== Effect of ER stress on Sec61β-associated proteins in human HEK293 cells ==

Sec61β, a tail-anchored subunit of the Sec61 translocon in the endoplasmic reticulum membrane, was pulled down from HEK293 cells treated with an ER stress-inducing drug and from untreated cells. ER stress activates the unfolded protein response, which among other things slows general protein synthesis and changes traffic through the secretory pathway, so the set of proteins found with the translocon may shift.

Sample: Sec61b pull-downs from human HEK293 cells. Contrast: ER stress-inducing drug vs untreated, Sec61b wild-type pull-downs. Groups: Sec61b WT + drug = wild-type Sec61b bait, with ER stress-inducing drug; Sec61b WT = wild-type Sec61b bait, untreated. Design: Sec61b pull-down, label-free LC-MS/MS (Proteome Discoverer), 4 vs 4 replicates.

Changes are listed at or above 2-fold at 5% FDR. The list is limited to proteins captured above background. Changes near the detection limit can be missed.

Of 951 proteins compared, 7 were higher and 34 lower in “Sec61b WT + drug” than in “Sec61b WT”.

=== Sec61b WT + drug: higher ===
gene name	protein id	name	fold	consistent replicates
ARIH1	Q9Y4X5	E3 ubiquitin-protein ligase ARIH1	3.9×	4/4
CLSTN1	O94985	Calsyntenin-1	3.3×	4/4
TTF2	Q9UNY4	Transcription termination factor 2	2.5×	4/4
RPA1	P27694	Replication protein A 70 kDa DNA-binding subunit	2.5×	4/4
RPA2	P15927	Replication protein A 32 kDa subunit	2.5×	4/4
BANF1	O75531	Barrier-to-autointegration factor	2.3×	4/4
RPA3	P35244	Replication protein A 14 kDa subunit	2.3×	4/4

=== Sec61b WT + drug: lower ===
symbol	accession	protein name	fold	consistent replicates
GNB2	P62879	Guanine nucleotide-binding protein G(I)/G(S)/G(T) subunit beta-2	20×	4/4
JUP	P14923	Junction plakoglobin	13×	4/4
SNAP23	O00161	Synaptosomal-associated protein 23	11×	4/4
GNAS	P63092	Guanine nucleotide-binding protein G(s) subunit alpha isoforms short	9.4×	4/4
SDF4	Q9BRK5	45 kDa calcium-binding protein	9×	4/4
CD59	P13987	CD59 glycoprotein	8.7×	4/4
CTNNA1	P35221	Catenin alpha-1	7.4×	4/4
EPB41L2	O43491	Band 4.1-like protein 2	6.5×	4/4
CTNND1	O60716	Catenin delta-1	6.3×	3/3
GAP43	P17677	Neuromodulin	6.1×	4/4
RCN2	Q14257	Reticulocalbin-2	5.8×	4/4
EPB41L3	Q9Y2J2	Band 4.1-like protein 3	5×	4/4
GNAO1	P09471	Guanine nucleotide-binding protein G(o) subunit alpha	5×	2/2
ATP2A2	P16615	Sarcoplasmic/endoplasmic reticulum calcium ATPase 2	4.6×	4/4
GPC4	O75487	Glypican-4	4.3×	4/4
GPC1	P35052	Glypican-1	4.2×	4/4
GNB4	Q9HAV0	Guanine nucleotide-binding protein subunit beta-4	4.1×	4/4
GNAI1	P63096	Guanine nucleotide-binding protein G(i) subunit alpha-1	3.7×	4/4
DSG2	Q14126	Desmoglein-2	3.6×	4/4
CLGN	O14967	Calmegin	3.5×	4/4
CASK	O14936	Peripheral plasma membrane protein CASK	3.2×	4/4
GNAI3	P08754	Guanine nucleotide-binding protein G(i) subunit alpha-3	3.2×	4/4
CTNNB1	P35222	Catenin beta-1	3×	4/4
LIN7A	O14910	Protein lin-7 homolog A	2.8×	4/4
GTF2I	P78347	General transcription factor II-I	2.6×	4/4
TPP2	P29144	Tripeptidyl-peptidase 2	2.5×	4/4
CHCHD6	Q9BRQ6	MICOS complex subunit MIC25	2.5×	4/4
GNB1	P62873	Guanine nucleotide-binding protein G(I)/G(S)/G(T) subunit beta-1	2.4×	4/4
ERLIN1	O75477	Erlin-1	2.3×	4/4
GLG1	Q92896	Golgi apparatus protein 1	2.2×	4/4
IRS4	O14654	Insulin receptor substrate 4	2.2×	4/4
LAMTOR1	Q6IAA8	Ragulator complex protein LAMTOR1	2.1×	4/4
ERLIN2	O94905	Erlin-2	2.1×	4/4

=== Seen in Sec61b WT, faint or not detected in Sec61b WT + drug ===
gene	accession	name	replicates detected
PALM	O75781	Paralemmin-1	4/4

Most changes are decreases, and many involve plasma-membrane and junction proteins, including catenins (CTNNA1, CTNNB1, CTNND1), JUP, DSG2, heterotrimeric G-protein subunits, glypicans and CD59. Among the few increases are all three subunits of replication protein A (RPA1, RPA2, RPA3). The drug used to induce stress is not specified, so effects specific to that compound cannot be separated from general ER stress.